Ribosome biogenesis protein BMS1 (BMS1) in Saccharomyces cerevisiae [Q08965]

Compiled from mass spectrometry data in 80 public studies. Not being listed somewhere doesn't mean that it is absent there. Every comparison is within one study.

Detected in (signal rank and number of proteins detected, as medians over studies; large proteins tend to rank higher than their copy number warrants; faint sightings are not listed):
• cultured cells [rank 1200 of 3300 (66 studies, middle half 860 to 1500)]

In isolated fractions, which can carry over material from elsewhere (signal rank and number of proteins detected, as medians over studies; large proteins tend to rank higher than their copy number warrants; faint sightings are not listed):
• cultured cells, nucleus [rank 88 of 3400 (1 study)]
• cultured cells, chromatin [rank 100 of 4300 (2 studies, 96 to 110)]
• cultured cells, crude membranes [rank 320 of 3500 (1 study)]
• cultured cells, ribosomes [rank 240 of 1900 (1 study)]
• cultured cells, pellet fraction (high molecular weight complexes) [rank 160 of 830 (1 study)]
• cultured cells, carbonate-washed membranes [rank 330 of 2900 (1 study)]
• cultured cells, 78,000 g pellet [rank 440 of 2800 (1 study)]
• cultured cells, 24,000 g pellet [rank 720 of 3400 (1 study)]
• cultured cells, insoluble fraction [rank 720 of 3000 (2 studies, 660 to 790)]

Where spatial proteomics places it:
• nucleus [yeast cells]

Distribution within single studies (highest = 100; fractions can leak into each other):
• fractions of cultured cells: carbonate-washed membranes 100, crude membranes 100, ER membranes, Rtn1 immunoisolation 63, whole 55
• fractions of cultured cells: 100 kDa filter retentate 100, 50 kDa filter retentate 22, 30 kDa filter retentate 12
• fractions of cultured cells: 78,000 g pellet 100, 24,000 g pellet 68, cytosol 48, 1,000 g pellet 43, down to 3,000 g pellet 29

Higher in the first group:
• 30 min recovery vs YPE growth, wild type [Saccharomyces cerevisiae cells]: 1.7-fold (n=3)
• 2 h recovery vs YPE growth, wild type [Saccharomyces cerevisiae cells]: 2.2-fold (n=3)

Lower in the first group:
• tunicamycin (4 h) vs untreated [wild-type Saccharomyces cerevisiae cells grown in SCD medium]: 2.3-fold (n=4)
• rpn4 deletion vs wild type, both untreated [wild-type Saccharomyces cerevisiae cells grown in SCD medium]: 1.6-fold (n=4)
• tunicamycin (4 h) vs untreated, in rpn4 deletion cells [wild-type Saccharomyces cerevisiae cells grown in SCD medium]: 1.9-fold (n=4)
• Zeocin vs untreated, in wild-type cells [chromatin fraction of alpha-factor G1-arrested Saccharomyces cerevisiae cells]: 1.9-fold (n=3)
• 42 °C for 60 min vs 25 °C, wild type [Saccharomyces cerevisiae cells]: 3-fold (n=3)
• 42 °C for 60 min vs 25 °C, Hsf1-depleted Msn2/4-deleted cells [Saccharomyces cerevisiae cells]: 44-fold (n=3)
• Hsf1 depletion with Msn2/Msn4 deletion vs wild type, at 42 °C for 60 min [Saccharomyces cerevisiae cells]: 19-fold (n=3)
• desiccated and rehydrated soluble fraction vs total lysate [clarified lysate of Saccharomyces cerevisiae BY4742 cells from log-phase culture]: 1.7-fold (n=3)
• 2 ug/ml tunicamycin (3 h) vs untreated [whole-cell homogenate of Saccharomyces cerevisiae (strain SSY122) cells grown in SCD medium]: 1.9-fold (n=3)
• ethanol vs glucose as carbon source, wild type [Saccharomyces cerevisiae cells]: 3.5-fold (n=4)

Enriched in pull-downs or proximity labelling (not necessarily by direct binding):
• telomeric DNA bait vs control DNA bait pull-down [pull-downs with DNA baits from soluble protein extracts of wild-type Saccharomyces cerevisiae cells]: 3.3-fold (n=4)
• telomeric DNA bait vs control DNA bait pull-down [pull-downs with DNA baits from soluble protein extracts of telomerase-negative (tlc1) Saccharomyces cerevisiae cells at senescence]: 6.1-fold (n=4)
• eGFP-Atg8 pull-down (wild-type Ede1) vs untagged control [anti-GFP pull-downs from rapamycin-treated Saccharomyces cerevisiae cells]: 3.5-fold (n=4)
• eGFP-Atg8 pull-down (Ede1 AIM mutant) vs untagged control [anti-GFP pull-downs from rapamycin-treated Saccharomyces cerevisiae cells]: 5.7-fold (n=4)
• Dhh1-TAP pull-down vs total extract [TAP-tag purifications from Saccharomyces cerevisiae cells vs total protein extract of Saccharomyces cerevisiae cells]: 4.8-fold (n=3)
• Pab1-TAP pull-down vs total extract [TAP-tag purifications from Saccharomyces cerevisiae cells vs total protein extract of Saccharomyces cerevisiae cells]: 15-fold (n=3)
• eIF2A-TAP pull-down vs total lysate input [Saccharomyces cerevisiae eIF2A-TAP strain with catalytic-dead Xrn1 (D206A), grown in YPGlu medium]: 7.5-fold (n=6)
• Pwp2-GFP pull-down vs GFP alone, both with empty vector [GFP-Trap pull-downs from baker's yeast cells]: 190-fold (n=4)
• Pwp2-GFP pull-down vs GFP alone, both with b2-DHFR clogger induced [GFP-Trap pull-downs from baker's yeast cells]: 74-fold (n=4)
• Utp18-GFP pull-down vs GFP alone, both with empty vector [GFP-Trap pull-downs from baker's yeast cells]: 130-fold (n=4)
• Utp18-GFP pull-down vs GFP alone, both with b2-DHFR clogger induced [GFP-Trap pull-downs from baker's yeast cells]: 47-fold (n=4)

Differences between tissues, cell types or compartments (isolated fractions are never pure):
• pellet vs supernatant fraction, unstressed [high-speed sedimentation fractions of cross-linked lysate of Saccharomyces cerevisiae cells expressing Myc-tagged Tpk3]: 20-fold higher (n=3)
• Elo3-isolated ER membranes vs whole cell lysate [Saccharomyces cerevisiae cells expressing Elo3 bait grown in SCD complete medium]: 2.1-fold lower (n=3)
• Rtn1-isolated ER membranes vs whole cell lysate [Saccharomyces cerevisiae cells expressing Rtn1 bait grown in SCD complete medium]: 2.1-fold lower (n=3)

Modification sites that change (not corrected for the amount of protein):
• S406 phosphorylation (Q08965): rapamycin for 1 h vs untreated, in npr1 deletion cells [Saccharomyces cerevisiae cells grown in synthetic dextrose complete medium]: 2.7-fold lower (n=3)
• S478 phosphorylation (Q08965): starvation vs exponential growth [Saccharomyces cerevisiae BY4741 cells]: 12-fold lower (n=2)
• S578 phosphorylation (Q08965): starvation vs exponential growth [Saccharomyces cerevisiae BY4741 cells]: 3.4-fold lower (n=2)
• T711 phosphorylation (Q08965): nitrogen starvation vs exponential growth, wild type [Saccharomyces cerevisiae wild-type cells grown in synthetic dextrose complete medium]: 2.3-fold lower (n=6)